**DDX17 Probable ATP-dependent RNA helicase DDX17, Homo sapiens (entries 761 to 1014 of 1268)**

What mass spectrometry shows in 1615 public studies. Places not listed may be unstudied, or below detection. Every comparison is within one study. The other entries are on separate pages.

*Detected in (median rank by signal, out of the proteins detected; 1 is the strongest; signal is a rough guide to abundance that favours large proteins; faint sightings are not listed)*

* gingival crevicular fluid (Homo sapiens with microbial community)	#670 of 2500 (1 study)
* blastocyst	#1000 of 5800 (1 study)
* hippocampus	#880 of 4200 (3 studies, 690 to 1100)
* heart	#810 of 3500 (4 studies, 300 to 2100)
* HMEC-1 cells	#790 of 3300 (1 study)
* cerebellar cortex	#460 of 1100 (2 studies, 200 to 730)
* differentiated neurons	#780 of 3200 (1 study)
* middle temporal gyrus	#790 of 3200 (1 study)
* pancreatic stellate cells	#730 of 2800 (2 studies, 620 to 840)
* intestine	#680 of 2400 (2 studies, 210 to 1100)
* SCaBER cells	#1000 of 5400 (1 study)
* epidermal keratinocytes	#760 of 2900 (3 studies, 250 to 1100)
* perirhinal cortex	#990 of 4900 (1 study)
* pancreatic ductal adenocarcinoma cells	#540 of 1400 (1 study)
* sputum	#720 of 2600 (1 study)
* lung alveoli	#580 of 1700 (1 study)
* rectal cancer	#900 of 4000 (1 study)
* upper respiratory tract swabs (Homo sapiens with Severe acute respiratory syndrome coronavirus 2)	#500 of 1200 (1 study)
* aortic smooth muscle cells	#1100 of 5300 (1 study)
* sensorimotor cortex	#830 of 3200 (1 study)
* iPSC-derived macrophages	#980 of 4500 (4 studies, 780 to 3000)
* bone marrow mesenchymal progenitor cells	#860 of 3500 (1 study)
* skin dermal-epidermal junction	#440 of 920 (1 study)
* parietal cortex	#890 of 3700 (1 study)
* pancreatic stroma	#660 of 2000 (1 study)
* cerebral cortex	#1000 of 4600 (6 studies, 160 to 1600)
* leukocytes	#450 of 880 (1 study)
* organotypic epidermis	#1300 of 6700 (1 study)
* left atrial appendage	#730 of 2200 (1 study)
* thoracic aorta	#1300 of 6800 (1 study)
* neural retina	#450 of 810 (1 study)
* hepatocytes	#940 of 3500 (7 studies, 660 to 1200)
* Huh7 cells (Homo sapiens with Dengue virus)	#680 of 1800 (1 study)
* synovial fibroblasts	#1000 of 4100 (2 studies, 770 to 1300)
* OSU-CLL cells	#480 of 840 (1 study)
* circulating osteoprogenitor cells	#880 of 2900 (1 study)
* temporal lobe	#1000 of 3800 (1 study)
* tumor interstitial fluid	#790 of 2200 (1 study)
* pleura	#1200 of 5500 (1 study)
* MCF7-TR cells	#610 of 1300 (1 study)
* gingival fibroblasts (Homo sapiens with Human alphaherpesvirus 1)	#1200 of 5200 (1 study)
* skeletal muscle fibers	#840 of 2400 (5 studies, 790 to 1800)
* mature scar	#650 of 1400 (1 study)
* outer annulus fibrosus	#670 of 1500 (1 study)
* amnion	#790 of 2100 (1 study)
* CA1 region of hippocampus	#1300 of 5300 (1 study)
* carotid atherosclerotic plaque	#960 of 3000 (2 studies, 700 to 1200)
* LN-18 cells	#830 of 2300 (1 study)
* prostate tumor orthograft (Homo sapiens with Mus musculus)	#950 of 3000 (1 study)
* primary hepatocytes	#1300 of 5400 (2 studies, 1200 to 1400)
* HepaRG cells	#820 of 2200 (3 studies, 460 to 1000)
* triple-negative breast cancer cells	#840 of 2300 (1 study)
* left ventricle	#1300 of 5000 (5 studies, 930 to 1700)
* intestinal organoid monolayers (Homo sapiens with microbial community)	#1400 of 6300 (1 study)
* SUIT-2.028 cells	#740 of 1700 (1 study)
* vertebral bone marrow	#500 of 760 (1 study)
* left atrium	#1300 of 5300 (1 study)
* mammary gland	#560 of 950 (1 study)
* Huh7 cells (Homo sapiens with Zika virus)	#780 of 1800 (1 study)
* follicular fluid	#570 of 980 (1 study)
* placenta	#740 of 1600 (3 studies, 360 to 920)
* gastric tumor tissue	#710 of 1500 (1 study)
* infrarenal aorta	#890 of 2300 (1 study)
* interventricular septum	#1400 of 5400 (1 study)
* LM2 cells	#1600 of 7400 (1 study)
* inner annulus fibrosus	#580 of 970 (1 study)
* dermal interstitial fluid	#560 of 900 (1 study)
* substantia nigra	#1300 of 5000 (2 studies, 740 to 1900)
* right atrial appendage	#1200 of 3900 (1 study)
* MDA-MB-436 cells	#770 of 1600 (1 study)
* myocardium	#1000 of 2800 (1 study)
* H292 cells	#780 of 1700 (1 study)
* Huh7 cells (Homo sapiens with Poliovirus)	#810 of 1800 (1 study)
* HCC38 cells	#590 of 960 (1 study)
* anus	#970 of 2600 (1 study)
* appendix	#860 of 2000 (1 study)
* blood	#1100 of 3400 (1 study)
* heart left ventricle	#1100 of 3100 (5 studies, 430 to 1900)
* visceral adipose tissue	#940 of 2400 (2 studies, 880 to 1000)
* OCI-AML2 cells	#1400 of 5200 (2 studies, 320 to 2500)
* temporal cortex	#1300 of 4800 (2 studies, 1300 to 1400)
* gingiva	#740 of 1400 (1 study)
* hepatocyte-like cells	#1200 of 3300 (1 study)
* endometrial stromal cells	#740 of 1300 (1 study)
* soleus muscle	#1400 of 4700 (2 studies, 1400 to 1500)
* motor cortex	#1200 of 3000 (1 study)
* epithelial cells	#1100 of 2900 (1 study)
* CHME3 cells	#1300 of 3800 (1 study)
* nasal mucosa	#1000 of 2400 (2 studies, 520 to 1600)
* dorsolateral prefrontal cortex	#1100 of 2800 (1 study)
* liver spheroids	#1300 of 3700 (2 studies, 980 to 1700)
* intervertebral disc (Homo sapiens with Mycobacterium tuberculosis)	#820 of 1400 (1 study)
* gastric tumor stroma	#880 of 1500 (1 study)
* olfactory bulb	#1200 of 3000 (2 studies, 570 to 1900)
* stratum corneum	#1400 of 3500 (1 study)
* 3D intestinal model	#750 of 1100 (1 study)
* medulla oblongata	#1300 of 2900 (1 study)
* olfactory mucosa	#1400 of 3300 (1 study)
* adipocytes	#1400 of 3700 (2 studies, 530 to 2400)
* skeletal muscle	#1300 of 2700 (11 studies, middle half 1000 to 1400)
* uterine fluid	#1200 of 2400 (1 study)
* saliva	#830 of 1200 (1 study)
* subcutaneous adipose tissue	#1500 of 3900 (3 studies, 1100 to 1800)
* muscle-tendon tissue	#1400 of 3000 (1 study)
* drain fluid	#970 of 1500 (1 study)
* meninges	#1300 of 2800 (2 studies, 1200 to 1500)
* sperm	#1700 of 4500 (4 studies, 790 to 3500)
* mural thrombus	#1100 of 1700 (1 study)
* BJ fibroblasts	#1300 of 2500 (1 study)
* bile	#1200 of 2000 (2 studies)
* type 2 skeletal muscle fibers	#1200 of 1900 (1 study)
* surgical drain fluid	#1100 of 1700 (1 study)
* temporal artery	#1800 of 4200 (1 study)
* type 1 skeletal muscle fibers	#1300 of 1900 (1 study)
* urine	#1400 of 2300 (1 study)
* bone marrow reticulocytes	#1200 of 1700 (1 study)
* seminal vesicle	#1300 of 1800 (1 study)
* aortic valve	#1800 of 3800 (1 study)
* carotid artery	#1400 of 2200 (1 study)
* left ventricle myocardium	#1700 of 2800 (1 study)
* occipital artery	#2200 of 4200 (1 study)
* brainstem	#2400 of 4000 (1 study)
* 2-cell embryo	#4000 of 6100 (1 study)

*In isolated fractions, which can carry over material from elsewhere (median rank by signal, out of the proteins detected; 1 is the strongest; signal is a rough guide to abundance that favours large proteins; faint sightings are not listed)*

* Jurkat cells, nucleus	#21 of 1900 (1 study)
* K562 cells, lysosomal insoluble fraction	#31 of 3600 (1 study)
* HL-60 cells, nucleus	#22 of 1300 (1 study)
* HAP1 cells, nucleus	#30 of 2400 (1 study)
* KBM-7 cells, chromatin	#42 of 3200 (1 study)
* fibroblasts, nucleus (Homo sapiens with Murine respirovirus)	#70 of 6600 (1 study)
* RPE1 cells, chromatin	#59 of 4600 (1 study)
* HEK293 cells, nucleoplasm	#54 of 3700 (2 studies, 48 to 59)
* fibroblasts, nucleus	#76 of 6600 (1 study)
* HEK293 cells, chromatin	#63 of 4500 (1 study)
* HEK293F cells, nucleus	#70 of 5100 (1 study)
* HEK293T cells, FUS droplets	#49 of 2400 (1 study)
* engineered vascular tissue, ECM-enriched extract (guanidine)	#99 of 7800 (1 study)
* HEK293 cells, nucleus	#41 of 1200 (1 study)
* HEK293T cells, polyG inclusions	#27 of 520 (1 study)
* REH cells, nucleus	#46 of 1400 (1 study)
* BEAS-2B cells, nucleus	#84 of 3600 (1 study)
* fetal cortex cerebroids, soluble ECM fraction	#77 of 2800 (1 study)
* SU-DHL-5 cells, chromatin	#86 of 3400 (1 study)
* Huh7 cells, nucleus	#99 of 4200 (1 study)
* virions (Zaire ebolavirus with Homo sapiens)	#88 of 3300 (1 study)
* HEK293 cells, exported nanoparticle-condensate complexes	#89 of 2500 (1 study)
* iPSC-derived cortical neurons, insoluble fraction	#100 of 3200 (1 study)
* HEK293T cells, microsomes	#140 of 6400 (1 study)
* cerebral cortex, sarkosyl-insoluble fraction	#92 of 1800 (1 study)
* fetal cortex cerebroids, cellular CHAPS-soluble fraction	#120 of 2700 (1 study)
* fetal cortex cerebroids, insoluble extracellular matrix fraction	#120 of 2500 (1 study)
* RPE1 cells, DNA-protein cross-links	#120 of 2200 (1 study)
* rhabdomyosarcoma cells, membranes	#170 of 4500 (1 study)
* HEK293 cells, Sarkosyl-soluble fraction	#160 of 3300 (1 study)
* MIHA cells, extracellular vesicles	#120 of 1800 (1 study)
* KU812 cells, RNA-binding proteome	#100 of 1400 (1 study)
* KG-1a cells, SMA-resistant membranes	#150 of 2700 (1 study)
* mammary epithelial cells, ribosomes	#91 of 880 (1 study)
* naive pluripotent stem cells, chromatin	#230 of 5600 (1 study)
* MDA-MB-231 cells, nucleus	#220 of 4600 (1 study)
* primary NK cells, extracellular vesicles	#140 of 1700 (1 study)
* Kelly cells, culture medium	#87 of 690 (1 study)
* engineered vascular tissue, soluble extract	#300 of 8100 (1 study)
* NB-19 cells, culture medium	#92 of 750 (1 study)
* HEK293F cells, sucrose cushion pellet	#150 of 2000 (1 study)
* HCT116 cells, nucleus	#190 of 3100 (4 studies, 65 to 400)
* HD-MB03 cells, nucleus	#160 of 2200 (1 study)
* NCCIT cells, membranes	#220 of 3400 (1 study)
* U2OS cells, nucleus	#190 of 2300 (2 studies, 160 to 210)
* K562 cells, extracellular vesicles	#140 of 1200 (1 study)
* IMR-90 cells, insoluble fraction	#350 of 7300 (1 study)
* U2OS cells, chromatin	#250 of 3600 (2 studies, 110 to 390)
* KE-37 cells, centrosomes	#230 of 3000 (1 study)
* cerebral cortex, microvessels	#330 of 6100 (1 study)
* HEK293T cells, SDS-insoluble fraction	#73 of 280 (1 study)
* A549 cells, early endosomes (Homo sapiens with Influenza A virus)	#380 of 7400 (1 study)
* H1299 cells, nuclear inclusions	#260 of 3300 (1 study)
* K562 cells, NP-40-soluble fraction	#330 of 5400 (1 study)
* retina, extracellular vesicles	#160 of 1300 (1 study)
* MHCC97L cells, extracellular vesicles	#180 of 1500 (1 study)
* HEK293 cells, polysome fractions 11-20	#220 of 2300 (1 study)
* stomach, ultrafiltrate below 10 kDa	#200 of 1700 (1 study)
* brain tumor, extracellular matrix	#88 of 340 (1 study)
* K562 cells, lysosomes	#290 of 3700 (1 study)
* Expi293F cells, extracellular vesicles	#260 of 2900 (1 study)
* SiHa cells, cytoplasm	#220 of 2200 (1 study)
* placenta, extracellular matrix	#160 of 1100 (1 study)
* NCI-H358 cells in decellularized lung scaffold, extracellular matrix extract (Homo sapiens with Rattus norvegicus)	#270 of 3000 (1 study)
* MDA-MB-468 cells, culture medium	#250 of 2400 (1 study)
* glioblastoma cells, mitochondria-associated membranes	#440 of 7500 (1 study)
* BLaER1 cells, chromatin	#350 of 4800 (1 study)
* HCT116 cells, membranes	#280 of 3100 (2 studies, 150 to 420)
* RS4;11 cells, cell surface	#260 of 2600 (1 study)
* HL-60 cells, SMA-resistant membranes	#190 of 1400 (1 study)
* LoVo cells, extracellular vesicles	#230 of 2000 (1 study)
* MHCCLM3 cells, extracellular vesicles	#200 of 1500 (1 study)
* frontal cortex, sarkosyl-insoluble fraction	#250 of 2100 (1 study)
* A549 cells, nucleus	#210 of 1500 (1 study)
* THP-1 macrophages, culture medium	#180 of 1100 (2 studies, 51 to 300)
* HIPEC cells, extracellular vesicles (Homo sapiens with Human betaherpesvirus 5)	#260 of 2300 (1 study)
* trophectoderm stem cells, cell surface	#180 of 1000 (1 study)
* LNCaP cells, extracellular vesicles	#350 of 3800 (1 study)
* trophectoderm stem cells, nanovesicles	#260 of 2100 (1 study)
* HEK293T cells, gel filtration complex fractions	#230 of 1500 (1 study)
* MOLM-14 cells, extracellular vesicles	#310 of 2800 (1 study)
* LN-308 cells, culture medium	#190 of 1100 (1 study)
* iPSC-derived cardiac fibroblast matrix, decellularized extracellular matrix	#450 of 5700 (1 study)
* brain microvessels, microvessels	#240 of 1600 (1 study)
* MCF7 cells, nucleus	#190 of 980 (1 study)
* H69AR cells, membranes	#170 of 830 (1 study)
* vascular smooth muscle cells, extracellular vesicles	#380 of 3900 (1 study)
* brain microvascular endothelial cells, extracellular vesicles	#290 of 2200 (2 studies, 220 to 360)
* NCI-H358 tumoroids, extracellular matrix extract	#310 of 2500 (1 study)
* activated naive B cells, organelles	#140 of 470 (1 study)
* L363 cells, cell surface	#340 of 3000 (1 study)
* HEK293 cells, soluble fraction	#410 of 4300 (1 study)
* ARH-77 cells, cell surface	#320 of 2500 (1 study)
* PNT2 cells, membranes	#350 of 3000 (1 study)
* SK-BR-3 cells, membranes	#320 of 2500 (1 study)
* U2OS cells, SDS-insoluble fraction	#200 of 1000 (1 study)
* BEL-1 cells, cell surface	#310 of 2300 (1 study)
* SW480 cells, extracellular vesicles	#290 of 2000 (1 study)
* COLO 205 cells, extracellular vesicles	#300 of 2100 (1 study)
* KM12L4a cells, culture medium	#340 of 2700 (1 study)
* breast, extracellular matrix	#150 of 540 (1 study)
* NGP cells, plasma membrane	#490 of 5500 (1 study)
* T24 cells, extracellular matrix	#200 of 880 (1 study)
* HNSCC cell lines, culture medium	#360 of 3000 (1 study)
* foreskin fibroblasts, nucleus	#450 of 4500 (1 study)
* Caco-2 cells, extracellular vesicles	#280 of 1700 (1 study)
* REH cells, cell surface	#320 of 2300 (1 study)
* A549 cells, late endosomes (Homo sapiens with Influenza A virus)	#580 of 7200 (1 study)
* endothelial cell-pericyte junctions, cell-cell junctions	#180 of 630 (1 study)
* iPSC-derived motor neurons, synaptosomes	#410 of 3300 (1 study)
* AC16 cells, extracellular vesicles	#320 of 2000 (1 study)
* Huh7 cells, culture medium	#270 of 1400 (1 study)
* IMR-90 cells, soluble fraction	#610 of 7100 (1 study)
* HCT116 cells, extracellular vesicles	#320 of 1800 (1 study)
* Jurkat cells, extracellular vesicles	#410 of 3100 (2 studies, 140 to 680)
* JEG-3 cells, extracellular vesicles (Homo sapiens with Zika virus)	#300 of 1600 (1 study)
* HCT116 cells, cytoplasm	#420 of 3200 (1 study)
* brain microvascular endothelial cells, culture medium	#310 of 1700 (1 study)
* blood plasma, depleted of abundant proteins	#320 of 1800 (2 studies, 280 to 370)
* HIPEC cells, extracellular vesicles	#360 of 2200 (1 study)
* SUP-B15 cells, cell surface	#370 of 2300 (1 study)
* PC-3 cells, extracellular vesicles	#460 of 3600 (1 study)
* HEK293T cells, culture medium	#300 of 1600 (1 study)
* 16HBE14o- cells, extracellular vesicles	#220 of 830 (1 study)
* circulating angiogenic cells, culture medium	#260 of 1100 (1 study)
* keratinocytes, integrin adhesion complexes	#300 of 1500 (1 study)
* NCI-H2081 cells, culture medium	#300 of 1400 (1 study)
* HEK293 cells, extracellular vesicles	#220 of 770 (1 study)
* HCC4018 cells, culture medium	#310 of 1500 (1 study)
* LoVo cells, culture medium	#370 of 2100 (1 study)
* EBV B lymphoblastoid cells, cell surface	#420 of 2700 (1 study)